# PE 16:1_22:5

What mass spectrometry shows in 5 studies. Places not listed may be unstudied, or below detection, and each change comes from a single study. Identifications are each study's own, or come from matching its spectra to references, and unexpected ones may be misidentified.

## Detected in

• Abram cells (Canis lupus familiaris) | 1 study
• CMT12 cells (Canis lupus familiaris) | 1 study
• CMT27 cells (Canis lupus familiaris) | 1 study
• CTAC cells (Canis lupus familiaris) | 1 study
• Cindy-HSA cells (Canis lupus familiaris) | 1 study
• D17 cells (Canis lupus familiaris) | 1 study
• DH82 cells (Canis lupus familiaris) | 1 study
• HMPOS cells (Canis lupus familiaris) | 1 study
• Moresco cells (Canis lupus familiaris) | 1 study
• Nike cells (Canis lupus familiaris) | 1 study
• OS24 cells (Canis lupus familiaris) | 1 study
• OSA8 cells (Canis lupus familiaris) | 1 study
• PARKS cells (Canis lupus familiaris) | 1 study
• SB cells (Canis lupus familiaris) | 1 study
• Tyler1 cells (Canis lupus familiaris) | 1 study
• Tyler2 cells (Canis lupus familiaris) | 1 study
• tongue (Homo sapiens) | 1 study
• MDA-MB-231 cells (Homo sapiens) | 1 study
• MIA PaCa-2 cells (Homo sapiens) | 1 study
• KPC cells (Mus musculus) | 1 study

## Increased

• human MDA-MB-231 breast cancer cells; 1 µM RSL3 (6 h) vs DMSO: 1.6× (n=3)